## Proteome of mock-treated human A549 lung epithelial reporter cells (1 to 294 of 7939)

A549 is a human lung adenocarcinoma line with alveolar epithelial features. The cells here carry a Renilla luciferase reporter driven by the interferon-responsive ISG15 promoter (AIR cells). They were mock-treated for 24 h with culture supernatant from HEK293T cells expressing mCherry, the control for interferon stimulation.

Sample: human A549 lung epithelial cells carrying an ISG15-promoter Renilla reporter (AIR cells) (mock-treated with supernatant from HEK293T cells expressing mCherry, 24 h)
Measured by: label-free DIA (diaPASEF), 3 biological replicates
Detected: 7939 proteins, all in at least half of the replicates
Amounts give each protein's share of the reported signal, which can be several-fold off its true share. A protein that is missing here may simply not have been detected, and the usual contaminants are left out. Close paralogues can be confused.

1. H1-2 – Histone H1.2 — 1.2%
2. PPIA – Peptidyl-prolyl cis-trans isomerase A — 0.89%
3. TUBB – Tubulin beta chain — 0.85%
4. H4C1 – Histone H4 — 0.81%
5. PFN1 – Profilin-1 — 0.7%
6. HSPA1A – Heat shock 70 kDa protein 1A — 0.51%
7. ALDH1A1 – Aldehyde dehydrogenase 1A1 — 0.5%
8. KRT18 – Keratin, type I cytoskeletal 18 — 0.44%
9. TPI1 – Triosephosphate isomerase — 0.43%
10. SET – Protein SET — 0.38%
11. PRDX1 – Peroxiredoxin-1 — 0.37%
12. TUBA1C – Tubulin alpha-1C chain — 0.37%
13. RPS28 – Small ribosomal subunit protein eS28 — 0.33%
14. TXN – Thioredoxin — 0.32%
15. HSPA8 – Heat shock cognate 71 kDa protein — 0.32%
16. RPL35 – Large ribosomal subunit protein uL29 — 0.31%
17. G6PD – Glucose-6-phosphate 1-dehydrogenase — 0.29%
18. FAU – Ubiquitin-like FUBI-ribosomal protein eS30 fusion protein — 0.29%
19. RPS9 – Small ribosomal subunit protein uS4 — 0.28%
20. RPS21 – Small ribosomal subunit protein eS21 — 0.28%
21. RHOA – Transforming protein RhoA — 0.28%
22. NME1 – Nucleoside diphosphate kinase A — 0.28%
23. NAP1L1 – Nucleosome assembly protein 1-like 1 — 0.27%
24. RPS25 – Small ribosomal subunit protein eS25 — 0.26%
25. RPL14 – Large ribosomal subunit protein eL14 — 0.25%
26. RPS18 – Small ribosomal subunit protein uS13 — 0.24%
27. RACK1 – Small ribosomal subunit protein RACK1 — 0.24%
28. SLC25A5 – ADP/ATP translocase 2 — 0.23%
29. RPS24 – Small ribosomal subunit protein eS24 — 0.23%
30. AKR1B10 – Aldo-keto reductase family 1 member B10 — 0.22%
31. RPL15 – Large ribosomal subunit protein eL15 — 0.21%
32. VIM – Vimentin — 0.21%
33. YWHAZ – 14-3-3 protein zeta/delta — 0.2%
34. PSMA2 – Proteasome subunit alpha type-2 — 0.2%
35. CBR1 – Carbonyl reductase [NADPH] 1 — 0.2%
36. ARF3 – ADP-ribosylation factor 3 — 0.2%
37. UGDH – UDP-glucose 6-dehydrogenase — 0.2%
38. PKM – Pyruvate kinase PKM — 0.19%
39. RPS10 – Small ribosomal subunit protein eS10 — 0.19%
40. TUBB4B – Tubulin beta-4B chain — 0.19%
41. MDH2 – Malate dehydrogenase, mitochondrial — 0.18%
42. PCBP1 – Poly(rC)-binding protein 1 — 0.18%
43. RPL27A – Large ribosomal subunit protein uL15 — 0.18%
44. RPL12 – Large ribosomal subunit protein uL11 — 0.17%
45. SRSF3 – Serine/arginine-rich splicing factor 3 — 0.17%
46. CD44 – CD44 antigen — 0.17%
47. KRT8 – Keratin, type II cytoskeletal 8 — 0.17%
48. AGR2 – Anterior gradient protein 2 homolog — 0.17%
49. PDCD5 – Programmed cell death protein 5 — 0.17%
50. Y-FGCZCont00261 — 0.16%
51. RPL24 – Large ribosomal subunit protein eL24 — 0.16%
52. RPL17 – Large ribosomal subunit protein uL22 — 0.16%
53. H2AC11 – Histone H2A type 1 — 0.16%
54. PHB2 – Prohibitin-2 — 0.16%
55. ENO1 – Alpha-enolase — 0.16%
56. ANXA4 – Annexin A4 — 0.15%
57. RAC1 – Ras-related C3 botulinum toxin substrate 1 — 0.15%
58. NME2 – Nucleoside diphosphate kinase B — 0.15%
59. CARHSP1 – Calcium-regulated heat-stable protein 1 — 0.15%
60. HSPB1 – Heat shock protein beta-1 — 0.15%
61. PGD – 6-phosphogluconate dehydrogenase, decarboxylating — 0.15%
62. H2AZ1 – Histone H2A.Z — 0.15%
63. RPL36 – Large ribosomal subunit protein eL36 — 0.15%
64. TUBA4A – Tubulin alpha-4A chain — 0.14%
65. RPS20 – Small ribosomal subunit protein uS10 — 0.14%
66. TRMT112 – Multifunctional methyltransferase subunit TRM112-like protein — 0.14%
67. ATP5F1B – ATP synthase F(1) complex subunit beta, mitochondrial — 0.14%
68. RPS19 – Small ribosomal subunit protein eS19 — 0.14%
69. UCHL1 – Ubiquitin carboxyl-terminal hydrolase isozyme L1 — 0.14%
70. PDIA6 – Protein disulfide-isomerase A6 — 0.14%
71. HSP90AA1 – Heat shock protein HSP 90-alpha — 0.14%
72. RPS4X – Small ribosomal subunit protein eS4, X isoform — 0.14%
73. H1-5 – Histone H1.5 — 0.14%
74. HNRNPA1 – Heterogeneous nuclear ribonucleoprotein A1 — 0.13%
75. LDHB – L-lactate dehydrogenase B chain — 0.13%
76. ANXA2 – Annexin A2 — 0.13%
77. Y-FGCZCont00412 — 0.13%
78. RPL7 – Large ribosomal subunit protein uL30 — 0.12%
79. RPL13 – Large ribosomal subunit protein eL13 — 0.12%
80. LASP1 – LIM and SH3 domain protein 1 — 0.12%
81. RPS6 – Small ribosomal subunit protein eS6 — 0.12%
82. RPSA – Small ribosomal subunit protein uS2 — 0.12%
83. RPS27A – Ubiquitin-ribosomal protein eS31 fusion protein — 0.12%
84. SLC3A2 – Amino acid transporter heavy chain SLC3A2 — 0.11%
85. RPS3 – Small ribosomal subunit protein uS3 — 0.11%
86. ANXA1 – Annexin A1 — 0.11%
87. UQCR10 – Cytochrome b-c1 complex subunit 9 — 0.11%
88. EEF1D – Elongation factor 1-delta — 0.11%
89. ACTN4 – Alpha-actinin-4 — 0.11%
90. ACOT13 – Acyl-coenzyme A thioesterase 13 — 0.11%
91. NACA – Nascent polypeptide-associated complex subunit alpha, muscle-specific form — 0.11%
92. GCLM – Glutamate--cysteine ligase regulatory subunit — 0.11%
93. NQO1 – NAD(P)H dehydrogenase [quinone] 1 — 0.1%
94. SSR4 – Translocon-associated protein subunit delta — 0.1%
95. TXNRD1 – Thioredoxin reductase 1, cytoplasmic — 0.1%
96. RPL4 – Large ribosomal subunit protein uL4 — 0.1%
97. MIF – Macrophage migration inhibitory factor — 0.1%
98. SNRPGP15 – Putative small nuclear ribonucleoprotein G-like protein 15 — 0.1%
99. ACTN1 – Alpha-actinin-1 — 0.1%
100. HNRNPF – Heterogeneous nuclear ribonucleoprotein F — 0.1%
101. TUBB3 – Tubulin beta-3 chain — 0.1%
102. ALDH3A1 – Aldehyde dehydrogenase, dimeric NADP-preferring — 0.1%
103. RPS16 – Small ribosomal subunit protein uS9 — 0.098%
104. RAP1A – Ras-related protein Rap-1A — 0.098%
105. HNRNPK – Heterogeneous nuclear ribonucleoprotein K — 0.098%
106. XRCC6 – X-ray repair cross-complementing protein 6 — 0.098%
107. RPS14 – Small ribosomal subunit protein uS11 — 0.097%
108. SRSF7 – Serine/arginine-rich splicing factor 7 — 0.097%
109. CYB5B – Cytochrome b5 type B — 0.096%
110. KRT7 – Keratin, type II cytoskeletal 7 — 0.096%
111. RPS2 – Small ribosomal subunit protein uS5 — 0.096%
112. ACTB – Actin, cytoplasmic 1 — 0.096%
113. RPL38 – Large ribosomal subunit protein eL38 — 0.095%
114. PRDX3 – Thioredoxin-dependent peroxide reductase, mitochondrial — 0.093%
115. LDHA – L-lactate dehydrogenase A chain — 0.093%
116. CPS1 – Carbamoyl-phosphate synthase [ammonia], mitochondrial — 0.092%
117. RNPS1 – RNA-binding protein with serine-rich domain 1 — 0.092%
118. PROCR – Endothelial protein C receptor — 0.092%
119. RPL30 – Large ribosomal subunit protein eL30 — 0.091%
120. VCP – Transitional endoplasmic reticulum ATPase — 0.091%
121. RPL22L1 – Ribosomal protein eL22-like — 0.089%
122. RPL23 – Large ribosomal subunit protein uL14 — 0.089%
123. SRP9 – Signal recognition particle 9 kDa protein — 0.088%
124. NUTF2 – Nuclear transport factor 2 — 0.088%
125. IDH1 – Isocitrate dehydrogenase [NADP] cytoplasmic — 0.088%
126. LRRC59 – Leucine-rich repeat-containing protein 59 — 0.088%
127. EEF1G – Elongation factor 1-gamma — 0.087%
128. RPL9 – Large ribosomal subunit protein uL6 — 0.087%
129. Y-FGCZCont00450 — 0.086%
130. ATP5F1A – ATP synthase F(1) complex subunit alpha, mitochondrial — 0.085%
131. RPL22 – Large ribosomal subunit protein eL22 — 0.084%
132. GANAB – Neutral alpha-glucosidase AB — 0.084%
133. RPL23A – Large ribosomal subunit protein uL23 — 0.084%
134. TALDO1 – Transaldolase — 0.083%
135. TMED10 – Transmembrane emp24 domain-containing protein 10 — 0.083%
136. GSTP1 – Glutathione S-transferase P — 0.083%
137. EEF2 – Elongation factor 2 — 0.083%
138. RPS3A – Small ribosomal subunit protein eS1 — 0.082%
139. RPL27 – Large ribosomal subunit protein eL27 — 0.08%
140. RANBP1 – Ran-specific GTPase-activating protein — 0.08%
141. CLIC1 – Chloride intracellular channel protein 1 — 0.08%
142. PDHB – Pyruvate dehydrogenase E1 component subunit beta, mitochondrial — 0.08%
143. RAB7A – Ras-related protein Rab-7a — 0.08%
144. RPL18 – Large ribosomal subunit protein eL18 — 0.08%
145. PSME3 – Proteasome activator complex subunit 3 — 0.079%
146. LMNA – Prelamin-A/C — 0.078%
147. PAFAH1B2 – Platelet-activating factor acetylhydrolase IB subunit alpha2 — 0.078%
148. MT-CO2 – Cytochrome c oxidase subunit 2 — 0.078%
149. DDX39A – ATP-dependent RNA helicase DDX39A — 0.077%
150. CBX3 – Chromobox protein homolog 3 — 0.076%
151. CMPK1 – UMP-CMP kinase — 0.076%
152. PCNA – Proliferating cell nuclear antigen — 0.075%
153. MDH1 – Malate dehydrogenase, cytoplasmic — 0.075%
154. RPLP0 – Large ribosomal subunit protein uL10 — 0.075%
155. RPS23 – Small ribosomal subunit protein uS12 — 0.074%
156. TIMM50 – Mitochondrial import inner membrane translocase subunit TIM50 — 0.074%
157. RPS17 – Small ribosomal subunit protein eS17 — 0.073%
158. TXNDC5 – Thioredoxin domain-containing protein 5 — 0.073%
159. NCL – Nucleolin — 0.073%
160. RPS29 – Small ribosomal subunit protein uS14 — 0.073%
161. PTGES3 – Prostaglandin E synthase 3 — 0.073%
162. RPS27L – Ribosomal protein eS27-like — 0.072%
163. PABPC1 – Polyadenylate-binding protein 1 — 0.072%
164. MRPL48 – Large ribosomal subunit protein mL48 — 0.071%
165. PFKP – ATP-dependent 6-phosphofructokinase, platelet type — 0.071%
166. TXNDC17 – Thioredoxin domain-containing protein 17 — 0.071%
167. ALDOA – Fructose-bisphosphate aldolase A — 0.071%
168. PSMA1 – Proteasome subunit alpha type-1 — 0.071%
169. RPL10A – Large ribosomal subunit protein uL1 — 0.071%
170. CHMP2B – Charged multivesicular body protein 2b — 0.07%
171. HPRT1 – Hypoxanthine-guanine phosphoribosyltransferase — 0.07%
172. HNRNPL – Heterogeneous nuclear ribonucleoprotein L — 0.07%
173. ETFA – Electron transfer flavoprotein subunit alpha, mitochondrial — 0.07%
174. CCT2 – T-complex protein 1 subunit beta — 0.07%
175. RPS15A – Small ribosomal subunit protein uS8 — 0.07%
176. DAD1 – Dolichyl-diphosphooligosaccharide--protein glycosyltransferase subunit DAD1 — 0.069%
177. RAP1B – Ras-related protein Rap-1b — 0.069%
178. MGST1 – Microsomal glutathione S-transferase 1 — 0.069%
179. VASP – Vasodilator-stimulated phosphoprotein — 0.069%
180. FUS – RNA-binding protein FUS — 0.068%
181. RPS5 – Small ribosomal subunit protein uS7 — 0.068%
182. RPS8 – Small ribosomal subunit protein eS8 — 0.068%
183. CTSD – Cathepsin D — 0.068%
184. RPL10 – Large ribosomal subunit protein uL16 — 0.068%
185. VDAC1 – Non-selective voltage-gated ion channel VDAC1 — 0.068%
186. RAB2A – Ras-related protein Rab-2A — 0.068%
187. C1QBP – Complement component 1 Q subcomponent-binding protein, mitochondrial — 0.067%
188. DDOST – Dolichyl-diphosphooligosaccharide--protein glycosyltransferase 48 kDa subunit — 0.067%
189. RPS27 – Small ribosomal subunit protein eS27 — 0.067%
190. PTBP1 – Polypyrimidine tract-binding protein 1 — 0.067%
191. SDCBP – Syntenin-1 — 0.067%
192. RPL7A – Large ribosomal subunit protein eL8 — 0.067%
193. SUMO1 – Small ubiquitin-related modifier 1 — 0.066%
194. FABP5 – Fatty acid-binding protein 5 — 0.066%
195. Y-FGCZCont00256 — 0.066%
196. MAT2A – S-adenosylmethionine synthase isoform type-2 — 0.065%
197. CDC42 – Cell division control protein 42 homolog — 0.065%
198. RPL3 – Large ribosomal subunit protein uL3 — 0.065%
199. ACLY – ATP-citrate synthase — 0.065%
200. TMEM205 – Transmembrane protein 205 — 0.065%
201. HSPA6 – Heat shock 70 kDa protein 6 — 0.064%
202. UBA1 – Ubiquitin-like modifier-activating enzyme 1 — 0.064%
203. PIN4 – Peptidyl-prolyl cis-trans isomerase NIMA-interacting 4 — 0.064%
204. FLNA – Filamin-A — 0.063%
205. MPST – 3-mercaptopyruvate sulfurtransferase — 0.063%
206. EIF3F – Eukaryotic translation initiation factor 3 subunit F — 0.063%
207. ETFB – Electron transfer flavoprotein subunit beta — 0.063%
208. OTUB1 – Ubiquitin thioesterase OTUB1 — 0.062%
209. CHMP3 – Charged multivesicular body protein 3 — 0.062%
210. HLA-A – HLA class I histocompatibility antigen, A alpha chain — 0.062%
211. ANP32B – Acidic leucine-rich nuclear phosphoprotein 32 family member B — 0.062%
212. FSCN1 – Fascin — 0.062%
213. SERPINB1 – Leukocyte elastase inhibitor — 0.062%
214. TUBB2A – Tubulin beta-2A chain — 0.061%
215. RPL6 – Large ribosomal subunit protein eL6 — 0.061%
216. SF1 – Splicing factor 1 — 0.061%
217. UBE2M – NEDD8-conjugating enzyme Ubc12 — 0.061%
218. TOMM22 – Mitochondrial import receptor subunit TOM22 homolog — 0.061%
219. CCT3 – T-complex protein 1 subunit gamma — 0.061%
220. PDIA3 – Protein disulfide-isomerase A3 — 0.06%
221. NAP1L4 – Nucleosome assembly protein 1-like 4 — 0.06%
222. ALDH1B1 – Aldehyde dehydrogenase X, mitochondrial — 0.06%
223. GAPDH – Glyceraldehyde-3-phosphate dehydrogenase — 0.06%
224. PSAT1 – Phosphoserine aminotransferase — 0.06%
225. JPT1 – Jupiter microtubule associated homolog 1 — 0.06%
226. DDX5 – Probable ATP-dependent RNA helicase DDX5 — 0.06%
227. HNRNPA2B1 – Heterogeneous nuclear ribonucleoproteins A2/B1 — 0.06%
228. GPI – Glucose-6-phosphate isomerase — 0.06%
229. EEF1B2 – Elongation factor 1-beta — 0.06%
230. CKAP4 – Cytoskeleton-associated protein 4 — 0.06%
231. MSN – Moesin — 0.06%
232. FUBP1 – Far upstream element-binding protein 1 — 0.059%
233. HSPD1 – 60 kDa heat shock protein, mitochondrial — 0.059%
234. RAB11B – Ras-related protein Rab-11B — 0.059%
235. PDXK – Pyridoxal kinase — 0.059%
236. ERP29 – Endoplasmic reticulum resident protein 29 — 0.059%
237. HNRNPM – Heterogeneous nuclear ribonucleoprotein M — 0.059%
238. ARHGDIA – Rho GDP-dissociation inhibitor 1 — 0.059%
239. SLIRP – SRA stem-loop-interacting RNA-binding protein, mitochondrial — 0.059%
240. YWHAE – 14-3-3 protein epsilon — 0.059%
241. SLC25A6 – ADP/ATP translocase 3 — 0.058%
242. DSTN – Destrin — 0.058%
243. BLVRB – Flavin reductase (NADPH) — 0.058%
244. RPL5 – Large ribosomal subunit protein uL18 — 0.058%
245. NEDD8 – Ubiquitin-like protein NEDD8 — 0.057%
246. TUBB6 – Tubulin beta-6 chain — 0.057%
247. SERPINH1 – Serpin H1 — 0.057%
248. CHTOP – Chromatin target of PRMT1 protein — 0.056%
249. UQCRC2 – Cytochrome b-c1 complex subunit 2, mitochondrial — 0.056%
250. SLC7A5 – Large neutral amino acids transporter small subunit 1 — 0.056%
251. HNRNPH1 – Heterogeneous nuclear ribonucleoprotein H — 0.056%
252. VDAC2 – Non-selective voltage-gated ion channel VDAC2 — 0.056%
253. TXNDC12 – Thioredoxin domain-containing protein 12 — 0.056%
254. P4HB – Protein disulfide-isomerase — 0.056%
255. HNRNPH2 – Heterogeneous nuclear ribonucleoprotein H2 — 0.056%
256. HSPA5 – Endoplasmic reticulum chaperone BiP — 0.056%
257. Y-FGCZCont00005 — 0.055%
258. ACP1 – Low molecular weight phosphotyrosine protein phosphatase — 0.055%
259. PSMD12 – 26S proteasome non-ATPase regulatory subunit 12 — 0.055%
260. IMPDH2 – Inosine-5'-monophosphate dehydrogenase 2 — 0.055%
261. TAX1BP3 – Tax1-binding protein 3 — 0.055%
262. SRSF5 – Serine/arginine-rich splicing factor 5 — 0.055%
263. PSPH – Phosphoserine phosphatase — 0.054%
264. HNRNPA3 – Heterogeneous nuclear ribonucleoprotein A3 — 0.054%
265. EZR – Ezrin — 0.054%
266. PFN2 – Profilin-2 — 0.054%
267. HNRNPR – Heterogeneous nuclear ribonucleoprotein R — 0.054%
268. HNRNPC – Heterogeneous nuclear ribonucleoproteins C1/C2 — 0.053%
269. ARF6 – ADP-ribosylation factor 6 — 0.053%
270. CD63 – CD63 antigen — 0.053%
271. PPIB – Peptidyl-prolyl cis-trans isomerase B — 0.053%
272. PSMB4 – Proteasome subunit beta type-4 — 0.053%
273. TAGLN2 – Transgelin-2 — 0.053%
274. NTPCR – Cancer-related nucleoside-triphosphatase — 0.053%
275. ACTR2 – Actin-related protein 2 — 0.053%
276. FARSA – Phenylalanine--tRNA ligase alpha subunit — 0.052%
277. CYCS – Cytochrome c — 0.052%
278. HM13 – Signal peptide peptidase — 0.052%
279. CCT7 – T-complex protein 1 subunit eta — 0.052%
280. ATIC – Bifunctional purine biosynthesis protein ATIC — 0.052%
281. PDAP1 – 28 kDa heat- and acid-stable phosphoprotein — 0.052%
282. NNMT – Nicotinamide N-methyltransferase — 0.052%
283. MRPL23 – Large ribosomal subunit protein uL23m — 0.052%
284. SDC1 – Syndecan-1 — 0.052%
285. PSMD4 – 26S proteasome non-ATPase regulatory subunit 4 — 0.052%
286. PRDX5 – Peroxiredoxin-5, mitochondrial — 0.051%
287. FBL – rRNA 2'-O-methyltransferase fibrillarin — 0.051%
288. BUB3 – Mitotic checkpoint protein BUB3 — 0.051%
289. DNAJA1 – DnaJ homolog subfamily A member 1 — 0.051%
290. SNRPD1 – Small nuclear ribonucleoprotein Sm D1 — 0.051%
291. ATP5MF – ATP synthase F(0) complex subunit f, mitochondrial — 0.051%
292. ALDH3A2 – Aldehyde dehydrogenase family 3 member A2 — 0.05%
293. RAB8A – Ras-related protein Rab-8A — 0.05%
294. EEF1A2 – Elongation factor 1-alpha 2 — 0.05%

Cytoskeletal proteins, histones, glycolytic enzymes, chaperones and ribosomal proteins dominate the most abundant entries, as expected for a cultured epithelial line. ALDH1A1, AKR1B10, CBR1 and UGDH rank high; detoxifying enzymes are typical of A549, which carries constitutive NRF2 activation.